**Casd1 – CAS1 domain containing 1 in Rattus norvegicus**

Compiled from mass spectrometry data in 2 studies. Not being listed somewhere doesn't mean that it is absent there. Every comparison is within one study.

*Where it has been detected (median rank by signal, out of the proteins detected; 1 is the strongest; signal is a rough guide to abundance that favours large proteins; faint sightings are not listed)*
* submandibular gland; rank 1200 of 4700 (1 study)
* INS-1E cells; rank 4900 of 10000 (1 study)

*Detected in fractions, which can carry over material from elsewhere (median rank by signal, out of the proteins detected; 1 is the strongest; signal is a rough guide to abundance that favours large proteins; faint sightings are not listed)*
* INS-1E cells, membranes; rank 2500 of 9300 (1 study)

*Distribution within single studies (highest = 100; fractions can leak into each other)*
* fractions of INS-1E cells: membranes 100, whole 32, nucleus 18, cytoplasm 12

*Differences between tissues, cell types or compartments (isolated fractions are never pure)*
* cytoplasm vs total lysate [Rattus norvegicus INS-1E cells]: 4× lower (n=3)
* membrane fraction vs total lysate [Rattus norvegicus INS-1E cells]: 2.4× higher (n=3)
* nucleus vs total lysate [Rattus norvegicus INS-1E cells]: 1.9× lower (n=3)